LOC106578982 – Retinol-binding protein 4-B in Salmo salar

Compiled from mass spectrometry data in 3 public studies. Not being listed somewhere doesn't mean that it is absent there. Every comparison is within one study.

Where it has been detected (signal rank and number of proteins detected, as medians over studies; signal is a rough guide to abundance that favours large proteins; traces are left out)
- blood serum | rank 200 of 440 (1 study)
- blood plasma | rank 200 of 370 (1 study)
- pituitary gland | rank 4300 of 9400 (1 study)
- telencephalon | rank 4900 of 9700 (1 study)
- optic tectum | rank 6400 of 9400 (1 study)